EZR Ezrin in Gallus gallus [Q9YGW6]

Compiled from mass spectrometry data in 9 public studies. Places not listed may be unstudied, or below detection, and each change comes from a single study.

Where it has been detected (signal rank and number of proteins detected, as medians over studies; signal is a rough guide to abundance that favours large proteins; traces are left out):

chondrogenic micromass culture; #200 of 5900 (1 study)
DT40 cells; #590 of 5100 (2 studies, 530 to 640)
embryonic fibroblasts; #560 of 2300 (1 study)
midbrain; #1200 of 5800 (1 study)
bursa of Fabricius (Gallus gallus with Reticuloendotheliosis virus); #1300 of 5600 (1 study)
brain; #1400 of 6300 (1 study)
liver; #2400 of 5300 (1 study)

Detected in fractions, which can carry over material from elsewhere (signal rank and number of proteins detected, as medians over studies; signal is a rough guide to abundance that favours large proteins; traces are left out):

DT40 cells, chromatin; #1200 of 4200 (1 study)

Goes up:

day 15 vs day 1 of chondrogenic culture [chondrogenic micromass cultures from chicken embryonic limb bud chondroprogenitor cells]: 4.2x (n=3)
day 6 vs day 1 of chondrogenic culture [chondrogenic micromass cultures from chicken embryonic limb bud chondroprogenitor cells]: 2.6x (n=3)

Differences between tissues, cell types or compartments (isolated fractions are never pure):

migrasomes (collagen) vs cell body [Gallus gallus embryo cells]: 2.5x lower (n=3)
migrasomes (trypsin) vs cell body [Gallus gallus embryo cells]: 2.7x lower (n=2)